== PAG1 (Proteasome subunit alpha type-3), Oryza sativa ==

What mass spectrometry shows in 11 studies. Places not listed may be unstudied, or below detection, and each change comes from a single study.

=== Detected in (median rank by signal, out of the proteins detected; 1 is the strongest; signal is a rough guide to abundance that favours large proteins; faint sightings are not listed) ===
- leaf (Oryza sativa with Magnaporthe oryzae)	no. 150 of 2300 (1 study)
- leaf	no. 300 of 6800 (6 studies, 280 to 2100)
- seedling	no. 320 of 4200 (1 study)
- seed	no. 480 of 6000 (1 study)
- shoot	no. 490 of 4300 (1 study)
- shoot (Oryza sativa with Rhizoctonia solani)	no. 520 of 4300 (1 study)
- cultured cells	no. 440 of 1900 (1 study)
- anther	no. 660 of 1700 (1 study)

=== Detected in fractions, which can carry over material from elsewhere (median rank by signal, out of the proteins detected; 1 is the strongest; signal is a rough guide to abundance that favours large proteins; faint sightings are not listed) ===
- leaf sheath, plasma membrane	no. 470 of 1900 (1 study)
- shoot, extracellular vesicles (Oryza sativa with Rhizoctonia solani)	no. 700 of 3300 (1 study)
- shoot, extracellular vesicles	no. 790 of 3900 (1 study)